Title: Uncharacterized protein At2g34160 (At2g34160), Arabidopsis thaliana

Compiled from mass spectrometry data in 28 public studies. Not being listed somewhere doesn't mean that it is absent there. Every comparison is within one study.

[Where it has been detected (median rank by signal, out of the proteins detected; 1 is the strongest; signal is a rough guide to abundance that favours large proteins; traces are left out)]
• seed | no. 1600 of 7800 (1 study)
• seedling | no. 1300 of 5000 (9 studies, middle half 500 to 2200)
• dry seed | no. 1100 of 2800 (1 study)
• root | no. 1700 of 3700 (2 studies, 1400 to 1900)
• shoot | no. 1800 of 3800 (2 studies)
• leaf | no. 1800 of 3200 (3 studies, 1700 to 2000)
• leaf epidermis (Arabidopsis thaliana with Fusarium graminearum) | no. 2100 of 3600 (1 study)
• whole plant | no. 3100 of 4900 (3 studies, 1900 to 3200)

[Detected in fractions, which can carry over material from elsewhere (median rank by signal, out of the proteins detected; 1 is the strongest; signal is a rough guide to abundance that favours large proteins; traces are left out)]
• root, plasma membrane | no. 680 of 4800 (1 study)
• chloroplasts | no. 1100 of 3700 (1 study)

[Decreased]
• ciaf1-1 mutant vs wild type Col-0, in leaves of mature rosette of Arabidopsis thaliana: 1.3× (n=2)
• imbibed (48 h) vs after-ripened seeds, monosomal fraction, in seeds of Arabidopsis thaliana accession Cvi-0: quantified only in Cvi AR mono (n=3)
• carbon starvation vs control with carbon, in Arabidopsis thaliana Col-0 plants: 1.6× (n=4)
• carbon starvation vs control with carbon, in atg5 knockout, in Arabidopsis thaliana plants: 1.6× (n=4)
• carbon starvation vs control with carbon, in atg8 nine-gene mutant, in Arabidopsis thaliana plants: 1.7× (n=4)

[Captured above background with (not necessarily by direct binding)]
• UV crosslinked vs non-crosslinked oligo(dT) capture, in oligo(dT) RNA interactome capture pull-downs from leaves of mature Arabidopsis thaliana Col-0 plants: quantified only in UV crosslinked (n=4)
• AtGRP7 RNA-bait pull-down vs empty beads, in pull-downs with beads from nucleoplasmic protein extract of Arabidopsis thaliana: 3.9× (n=4)
• AtGRP7 RNA bait pull-down vs empty beads, in AtGRP7 RNA-bait pull-downs from nuclear protein extract of Arabidopsis thaliana seedlings vs empty-bead pull-downs from nuclear protein extract of Arabidopsis thaliana seedlings: quantified only in AtGRP7 RNA bait (n=4)
• pri-miR159a stem-loop RNA pull-down vs empty beads, in streptavidin bead pull-downs of nucleoplasmic extracts from aerial parts of 14-day-old Arabidopsis thaliana Col-0 plants: 4.3× (n=4)